## PIMT2 (Protein-L-isoaspartate O-methyltransferase 2), Arabidopsis thaliana [Q64J17]

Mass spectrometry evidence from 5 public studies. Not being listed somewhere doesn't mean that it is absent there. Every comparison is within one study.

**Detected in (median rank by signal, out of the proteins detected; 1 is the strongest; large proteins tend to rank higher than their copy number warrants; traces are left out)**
seed | no. 1600 of 7800 (1 study)
dry seed | no. 1700 of 2800 (1 study)
seedling | no. 3600 of 6100 (1 study)
whole plant | no. 6700 of 10000 (1 study)

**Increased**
Cvi-0 vs Col-0, imbibed seeds, monosomal fraction, in seeds of Arabidopsis thaliana accession Cvi-0 vs seeds of Arabidopsis thaliana accession Col-0: 16-fold (n=3)

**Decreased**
YFP-AFP2 overexpression vs dwa1 dwa2 double mutant, both in dwa1 dwa2 background, in dry seeds of Arabidopsis thaliana: 2.2-fold (n=3)
imbibed (48 h) vs after-ripened seeds, monosomal fraction, in seeds of Arabidopsis thaliana accession Col-0: 5.2-fold (n=3)